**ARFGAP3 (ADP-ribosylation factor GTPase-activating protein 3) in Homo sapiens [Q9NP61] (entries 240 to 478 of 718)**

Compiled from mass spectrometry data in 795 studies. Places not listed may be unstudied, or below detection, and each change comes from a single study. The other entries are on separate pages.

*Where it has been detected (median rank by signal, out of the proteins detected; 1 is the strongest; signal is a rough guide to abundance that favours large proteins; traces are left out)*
• NCI-H1975 cells	#2300 of 5500 (2 studies, 1700 to 2900)
• U2OS cells	#2500 of 6700 (11 studies, middle half 2200 to 3000)
• telencephalic organoids	#2400 of 5900 (1 study)
• neurons	#2300 of 5800 (1 study)
• brain microvascular endothelial cells	#2200 of 4900 (5 studies, 1600 to 3600)
• enteroids	#2500 of 6300 (1 study)
• NCI-H838 cells	#1700 of 3100 (1 study)
• LPS141 cells	#2800 of 8200 (1 study)
• THP-1 cells	#2400 of 6100 (8 studies, middle half 2200 to 3200)
• Merkel cell carcinoma xenograft tumor (Homo sapiens with Mus musculus)	#3200 of 11000 (1 study)
• kidney endothelial cells	#2900 of 8500 (1 study)
• bone marrow stromal stem cells	#1900 of 3700 (1 study)
• CD34+ hematopoietic stem/progenitor cells	#2600 of 7000 (1 study)
• iPSC-derived astrocytes	#2600 of 6900 (3 studies, 1400 to 3000)
• BeWo b30 cells	#1800 of 3400 (1 study)
• iPSC-derived endothelial cells	#2600 of 6700 (1 study)
• BEAS-2B cells	#2300 of 5200 (2 studies, 1800 to 2700)
• primary hepatocytes	#2300 of 5400 (2 studies, 2200 to 2400)
• coronary artery endothelial cells	#2200 of 4800 (2 studies, 2000 to 2300)
• colon	#2100 of 4600 (4 studies, 1000 to 2400)
• LX-2 cells	#2700 of 7300 (2 studies, 2300 to 3100)
• PANC-1 and stellate cell co-culture	#1500 of 2200 (1 study)
• AC16 cells	#2500 of 6500 (2 studies, 1900 to 3100)
• PC-3 cells	#2600 of 6900 (7 studies, 1900 to 3900)
• MM.1S cells	#2300 of 5400 (7 studies, 1200 to 4100)
• A549 cells (Homo sapiens with Influenza A virus)	#3000 of 8800 (2 studies, 2800 to 3100)
• SU-DIPGXIII cells	#1600 of 2600 (1 study)
• nasal epithelium ALI culture (Homo sapiens with Severe acute respiratory syndrome coronavirus 2)	#2100 of 4300 (1 study)
• pancreatic stellate cells	#2100 of 4200 (1 study)
• spleen	#1800 of 3200 (1 study)
• medulloblastoma tumor	#2900 of 8300 (1 study)
• ALL-SIL cells	#1800 of 3300 (1 study)
• HL-60 cells	#2300 of 5300 (3 studies, 1500 to 3000)
• OV81.2 cells	#2700 of 7200 (1 study)
• WM239A cells	#2700 of 7200 (1 study)
• AMO-1 cells	#2000 of 3900 (2 studies, 1200 to 2800)
• microglia	#2700 of 7200 (1 study)
• iPSC-derived cardiomyocytes	#2600 of 6500 (3 studies, 2300 to 5700)
• kidney cortex	#2500 of 6200 (1 study)
• astrocytes (Homo sapiens with Severe acute respiratory syndrome coronavirus 2)	#2400 of 5600 (1 study)
• HUVEC	#2600 of 6500 (5 studies, 1800 to 3600)
• LS180 cells	#3400 of 11000 (1 study)
• pancreatic stroma	#2400 of 5300 (1 study)
• 2-cell embryo	#2500 of 6100 (1 study)
• iPSC-derived midbrain dopaminergic neurons	#2700 of 6800 (2 studies, 2300 to 3100)
• urothelial tumoroids	#2000 of 3800 (1 study)
• SNU-423 cells	#2700 of 6600 (1 study)
• peripheral blood mononuclear cells	#2600 of 6100 (4 studies, 1600 to 3600)
• colorectal tumor	#2700 of 7000 (2 studies, 2400 to 3100)
• RPE1 cells	#2000 of 3800 (4 studies, 1000 to 2300)
• HFF-1 cells	#2200 of 4700 (4 studies, 1500 to 3200)
• TT cells	#3000 of 8100 (1 study)
• kidney tubulointerstitium	#2700 of 6800 (1 study)
• honeycomb cyst airway	#2000 of 3500 (1 study)
• PNT1A cells	#2400 of 5300 (1 study)
• OKF6/TERT1 cells	#2100 of 4100 (1 study)
• QBI-293 cells	#2800 of 7000 (1 study)
• Panc-1 cells	#2700 of 6600 (5 studies, 2100 to 3200)
• cholangiocytes	#2900 of 7500 (1 study)
• iPSC-derived dopaminergic neurons	#3100 of 8800 (1 study)
• Ramos cells	#2700 of 6600 (3 studies, 2500 to 3100)
• astrocytes	#2300 of 4800 (2 studies, 2000 to 2600)
• Huh-7 Lunet cells	#1700 of 2700 (1 study)
• transplanted colon organoids	#2300 of 4700 (1 study)
• OCI-AML3 cells	#2300 of 4500 (2 studies, 1200 to 3300)
• podocytes	#1800 of 2900 (1 study)
• SUP-T1 cells	#1900 of 3100 (1 study)
• MCF10A cells	#2700 of 6400 (6 studies, 1200 to 3500)
• medulloblastoma	#3000 of 7700 (2 studies, 2900 to 3100)
• Caki-1 cells	#1800 of 2800 (2 studies, 1400 to 2200)
• head and neck squamous cell carcinoma tumor	#3300 of 9200 (1 study)
• DKFZ-BT66 cells	#2600 of 5700 (1 study)
• limbal epithelial stem cells	#2200 of 4100 (1 study)
• colon organoids	#3000 of 7500 (1 study)
• intestinal epithelial cell monolayers	#2600 of 5500 (1 study)
• OPM-2 cells	#3100 of 8100 (1 study)
• Tig120 fibroblasts	#2000 of 3500 (1 study)
• UPMM3 cells	#2000 of 3200 (1 study)
• liver	#2700 of 6000 (7 studies, 2100 to 4000)
• LM2 cells	#3000 of 7400 (1 study)
• HepG2 cells	#2800 of 6400 (18 studies, middle half 2200 to 3200)
• endometrium	#2200 of 4000 (1 study)
• breast tumor	#2500 of 4900 (3 studies, 1700 to 3200)
• NCI-H660 cells	#3400 of 9500 (1 study)
• A1847 cells	#2300 of 4400 (1 study)
• liver sinusoidal endothelial cells	#2900 of 6800 (1 study)
• JHOC-5 cells	#2900 of 6900 (2 studies, 2600 to 3300)
• JJN-3 cells	#3300 of 8400 (1 study)
• astrocytes (Homo sapiens with Human immunodeficiency virus 1 with Severe acute respiratory syndrome coronavirus 2)	#2700 of 5600 (1 study)
• BT-20 cells	#3200 of 8100 (1 study)
• HMEC-1 cells	#2100 of 3300 (1 study)
• NB1 cells	#3300 of 8300 (2 studies, 2700 to 4000)
• iPSC-derived cardioids	#2500 of 4600 (1 study)
• brain organoids (Homo sapiens with Oropouche virus)	#2600 of 5200 (1 study)
• A2780 cells	#3200 of 7600 (2 studies)
• HMy2.C1R cells	#3200 of 7700 (1 study)
• RD cells	#3200 of 7700 (2 studies, 3100 to 3400)
• cortical organoids	#2600 of 4900 (3 studies, 2400 to 2700)
• jejunal enteroids	#3000 of 6700 (1 study)
• HCCLM3 cells	#2800 of 5800 (1 study)
• P12-ICHIKAWA cells	#2100 of 3300 (1 study)
• SW1463 cells	#3400 of 8600 (1 study)
• Hep3B2.1-7 cells	#3000 of 6600 (1 study)
• T cells	#2400 of 4200 (4 studies, 1000 to 2800)
• MV4-11 cells	#3000 of 6300 (6 studies, 2300 to 4200)
• neural progenitor cells	#3200 of 7300 (3 studies, 2200 to 3500)
• LP-1 cells	#3400 of 8100 (1 study)
• HFF-1 cells (Homo sapiens with Human betaherpesvirus 5)	#2700 of 5100 (1 study)
• intermediate monocytes	#2400 of 4100 (1 study)
• HPNE cells	#2600 of 4900 (1 study)
• pancreatic tumor epithelium	#2100 of 3200 (1 study)
• NCI-H2030 cells	#3000 of 6500 (2 studies, 2800 to 3200)
• colon goblet cells	#3100 of 6800 (1 study)
• hepatocytes	#2400 of 4200 (2 studies, 1600 to 3300)
• KM12 cells	#2800 of 5500 (2 studies, 2200 to 3400)
• SU.86.86 cells	#3400 of 7900 (1 study)
• U-87 MG cells	#3400 of 7900 (2 studies, 2700 to 4000)
• H4 cells	#2700 of 5100 (1 study)
• U251 cells	#2800 of 5400 (3 studies, 2500 to 3100)
• kidney organoids	#2200 of 3400 (1 study)
• KGN cells	#2600 of 4600 (2 studies, 2500 to 2700)
• OCI-AML2 cells	#2600 of 4400 (2 studies, 1700 to 3400)
• HSB-2 cells	#2200 of 3300 (1 study)
• CD8+ CAR-T cells	#3100 of 6400 (1 study)
• prefrontal cortex	#3600 of 8500 (1 study)
• DAOY cells	#3000 of 5900 (2 studies, 2600 to 3300)
• KM12C cells	#3200 of 6800 (1 study)
• K562 cells	#3200 of 6900 (16 studies, middle half 2700 to 3800)
• ACHN cells	#2300 of 3400 (1 study)
• UM-UC-3 cells	#2500 of 4100 (2 studies, 2000 to 3000)
• HaCaT cells (Homo sapiens with Human alphaherpesvirus 1)	#3000 of 5800 (1 study)
• proximal tubular epithelial cells	#3100 of 6400 (1 study)
• HEK293T cells	#3100 of 6300 (27 studies, middle half 2400 to 3600)
• teratoma	#2300 of 3400 (1 study)
• N/TERT keratinocytes	#2700 of 4700 (1 study)
• induced neurons	#3400 of 7600 (3 studies, 2700 to 5300)
• HCT116 cells	#3400 of 7400 (9 studies, middle half 3300 to 4000)
• white matter	#3200 of 6900 (1 study)
• bladder cancer cell lines	#2700 of 4900 (1 study)
• SCC13 cells	#2600 of 4400 (1 study)
• MelJuSo cells	#3200 of 6700 (1 study)
• diffuse intrinsic pontine glioma cells	#2400 of 3800 (1 study)
• HT-1080 cells	#2800 of 5000 (5 studies, 1700 to 3200)
• patient-derived tumoroids	#3200 of 6600 (1 study)
• melanoma	#3400 of 7400 (2 studies, 3100 to 3700)
• SET-2 cells	#3100 of 5900 (1 study)
• A375 cells	#3600 of 8000 (4 studies, 3000 to 4000)
• DKFZ-BT40 cells	#3000 of 5600 (1 study)
• iPSC-derived cortical neurons	#2900 of 5500 (2 studies, 2200 to 3700)
• AML cells	#3100 of 6000 (3 studies, 1800 to 3600)
• OECM-1 cells	#3300 of 6700 (1 study)
• tumor-associated macrophages	#2700 of 4700 (2 studies, 1800 to 3600)
• BT40 cells	#2700 of 4600 (1 study)
• patient-derived glioblastoma cells	#2600 of 4100 (1 study)
• HEK293 Flp-In cells	#3700 of 8400 (1 study)
• aortic valve	#2500 of 3800 (1 study)
• trophectoderm-like cells	#3700 of 8600 (1 study)
• sperm	#2800 of 5000 (4 studies, 900 to 4300)
• Capan-2 cells	#2800 of 4900 (1 study)
• hepatic progenitor cells	#2400 of 3400 (1 study)
• hematopoietic stem cells	#2400 of 3500 (1 study)
• urothelial tumor cells	#2500 of 3700 (1 study)
• PSN1 cells	#3800 of 8900 (1 study)
• glioblastoma stem cells	#2400 of 3400 (1 study)
• urothelial cells	#3500 of 7500 (1 study)
• HBEC3-KT cells	#2800 of 4600 (1 study)
• IMR-90 cells	#3500 of 7500 (1 study)
• macrophages	#2500 of 3900 (1 study)
• vertebra	#3100 of 5700 (1 study)
• memory T cells	#3100 of 5500 (1 study)
• leukemic stem/progenitor cells	#3600 of 7800 (1 study)
• HEK293 cells	#3500 of 7100 (24 studies, middle half 2700 to 3700)
• MDA-MB-415 cells	#2600 of 4000 (1 study)
• MCF-7 cells	#3600 of 7400 (13 studies, middle half 3100 to 4300)
• HepAD38 cells	#2800 of 4400 (1 study)
• HaCaT cells	#3800 of 8400 (3 studies, 3000 to 5200)
• iPSC-derived macrophages	#3600 of 7200 (2 studies, 3100 to 4000)
• SW480 cells	#3800 of 8200 (4 studies, 3000 to 4000)
• SK-N-BE(2) cells	#3400 of 6800 (2 studies, 2900 to 4000)
• Ewing sarcoma xenograft tumors (Homo sapiens with Mus musculus)	#3100 of 5600 (1 study)
• AML blasts	#3200 of 5800 (2 studies, 3100 to 3300)
• gastric cancer cell lines	#3700 of 7500 (1 study)
• A673 cells	#3300 of 5900 (2 studies, 3000 to 3500)
• stem cell-derived islets	#2900 of 4700 (1 study)
• acute myeloid leukemia cells	#2800 of 4300 (1 study)
• NCI-H292 cells	#3300 of 6000 (1 study)
• craniopharyngioma	#3100 of 5300 (1 study)
• CD4+ T cells	#3800 of 7700 (2 studies, 2600 to 5000)
• iPSC-derived neurons	#3900 of 8200 (2 studies, 3100 to 4700)
• mobilized peripheral blood CD34+ cells	#4000 of 8300 (1 study)
• GAMG cells	#3600 of 7000 (2 studies, 2700 to 4500)
• CD4+CCR6+ T cells	#3100 of 5000 (1 study)
• ERα-CALUX cells	#3000 of 4700 (1 study)
• hESC-derived organoids	#3700 of 7200 (1 study)
• kidney tubules	#3100 of 5000 (1 study)
• trophoblast stem cells	#3200 of 5200 (2 studies, 2900 to 3500)
• hepatic stellate cells	#3500 of 6400 (1 study)
• SCaBER cells	#3200 of 5400 (1 study)
• BE(2)-C cells	#3800 of 7400 (1 study)
• UT-7 cells	#3400 of 5900 (1 study)
• HAP1 cells	#3700 of 7100 (9 studies, middle half 3200 to 4400)
• Kasumi-1 cells	#3000 of 4500 (3 studies, 2100 to 3000)
• EGI-1 cells	#3400 of 5800 (1 study)
• urothelial cells (Homo sapiens with BK polyomavirus)	#3900 of 7500 (1 study)
• liver metastasis	#3700 of 7000 (1 study)
• cultured cancer cells	#4100 of 8300 (1 study)
• 143B cells	#3000 of 4500 (1 study)
• low-grade serous ovarian carcinoma cell lines	#3300 of 5500 (1 study)
• skin organoid epidermis	#3800 of 7100 (1 study)
• DU145 cells	#3500 of 6200 (2 studies, 3300 to 3800)
• cultured breast cell line	#3800 of 6900 (1 study)
• A431 cells	#4100 of 8000 (2 studies, 2900 to 5200)
• SaOS-2 cells	#3800 of 7000 (1 study)
• right atrium	#3300 of 5200 (1 study)
• fibroblasts (Homo sapiens with Human betaherpesvirus 5)	#3800 of 6900 (1 study)
• BLM cells	#4100 of 7700 (1 study)
• SW620 cells	#3800 of 6800 (3 studies, 3600 to 3900)
• A549-ACE2 cells (Homo sapiens with Severe acute respiratory syndrome coronavirus 2)	#3500 of 5700 (3 studies, 2500 to 3900)
• SD-1 cells	#3500 of 5700 (1 study)
• mammary xenograft tumor (Homo sapiens with Mus musculus)	#4200 of 8100 (1 study)
• DLD-1 cells	#4100 of 7800 (4 studies, 2900 to 5400)
• OCI-AML5 cells	#3600 of 5900 (1 study)
• HEL92.1.7 cells	#3600 of 5800 (1 study)
• stem cell-derived cerebral organoids	#3500 of 5600 (1 study)
• urinary bladder	#3200 of 4600 (1 study)
• MOLM-13 cells	#4100 of 7600 (2 studies, 4000 to 4200)
• bronchoalveolar lavage fluid	#3200 of 4600 (1 study)
• A549-ACE2 cells	#3600 of 5700 (3 studies, 2800 to 3700)
• colon mucosa	#3300 of 4900 (1 study)
• LS174T cells	#3700 of 6000 (1 study)
• cerebral cortex	#3700 of 6200 (2 studies, 3600 to 3900)
• AGS cells	#3500 of 5300 (3 studies, 3300 to 3500)
• PLB-985 cells	#3700 of 5900 (1 study)
• KG-1 cells	#3800 of 6000 (1 study)
• induced pluripotent stem cells	#4300 of 7800 (9 studies, middle half 3700 to 4700)
• RS4;11 cells	#3700 of 5800 (1 study)
• KYSE-270 cells	#4400 of 8300 (1 study)
• A549-ACE2 cells (Homo sapiens with Severe acute respiratory syndrome-related coronavirus)	#3700 of 5700 (1 study)
• THP-1 cells (Homo sapiens with Semliki Forest virus)	#3400 of 4900 (1 study)